**Chaetomium thermophilum CTHT_0001200 (COP9 signalosome complex subunit 2)**

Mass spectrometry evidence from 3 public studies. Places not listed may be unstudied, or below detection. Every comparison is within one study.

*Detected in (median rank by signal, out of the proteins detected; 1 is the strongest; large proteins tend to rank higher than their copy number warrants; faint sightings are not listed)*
* cultured cells; #1200 of 5000 (1 study)
* mycelium; #2200 of 3700 (1 study)

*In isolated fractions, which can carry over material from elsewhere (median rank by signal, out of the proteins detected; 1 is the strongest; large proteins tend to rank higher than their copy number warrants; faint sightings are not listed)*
* cultured cells, high-molecular-weight SEC fractions; #290 of 3000 (1 study)